# CHLRE_12g557600v5 adenylate kinase in Chlamydomonas reinhardtii

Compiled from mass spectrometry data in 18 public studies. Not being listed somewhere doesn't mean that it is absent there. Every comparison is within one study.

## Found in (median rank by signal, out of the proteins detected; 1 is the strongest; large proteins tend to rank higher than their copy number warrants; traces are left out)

• cultured cells [#350 of 2300 (15 studies, middle half 260 to 550)]

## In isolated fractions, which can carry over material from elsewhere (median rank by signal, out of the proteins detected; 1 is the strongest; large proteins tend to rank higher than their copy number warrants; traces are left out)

• cultured cells, mitochondria [#44 of 600 (1 study)]
• cultured cells, thylakoid membranes [#93 of 1300 (1 study)]
• cultured cells, membranes [#250 of 1800 (1 study)]
• cultured cells, thylakoids [#320 of 2200 (1 study)]